**A0A3Q7IDX8 (transketolase), Solanum lycopersicum**

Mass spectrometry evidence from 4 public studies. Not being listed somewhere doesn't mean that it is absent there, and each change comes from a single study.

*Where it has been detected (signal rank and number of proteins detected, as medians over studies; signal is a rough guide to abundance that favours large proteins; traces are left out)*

* leaf — #35 of 2100 (1 study)
* stamen — #370 of 2100 (1 study)

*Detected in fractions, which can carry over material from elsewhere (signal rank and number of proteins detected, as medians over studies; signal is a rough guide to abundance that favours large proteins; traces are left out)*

* phloem exudate — #110 of 1900 (1 study)
* leaf, apoplast — #68 of 520 (1 study)